## nagD – Acid sugar phosphatase, Staphylococcus aureus

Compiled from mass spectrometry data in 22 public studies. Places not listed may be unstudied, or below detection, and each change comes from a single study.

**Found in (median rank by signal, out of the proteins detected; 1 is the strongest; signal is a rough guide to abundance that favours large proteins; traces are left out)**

cultured cells; rank 290 of 1300 (21 studies, middle half 230 to 420)

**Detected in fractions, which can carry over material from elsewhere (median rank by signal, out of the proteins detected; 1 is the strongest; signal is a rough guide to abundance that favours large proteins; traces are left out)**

cultured cells, culture medium; rank 280 of 1100 (2 studies, 230 to 320)

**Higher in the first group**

monensin-resistant mutant 2 vs susceptible parent strain [Staphylococcus aureus USA300 JE2 strains grown in Mueller-Hinton broth]: 1.4× (n=2)
16 h vs 3 h of growth [cells of Staphylococcus aureus USA300 LAC grown in TSB]: 1.8× (n=4)

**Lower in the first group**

16 h vs 3 h of growth [secreted proteins from Staphylococcus aureus USA300 LAC cultures grown in TSB]: 1.9× (n=4)
growth in milk vs growth on BHI [Staphylococcus aureus JE2 (MRSA) cultures grown on agar]: 3.5× (n=5)
growth in milk vs growth on bovine serum [Staphylococcus aureus JE2 (MRSA) cultures grown on agar]: 3.1× (n=5)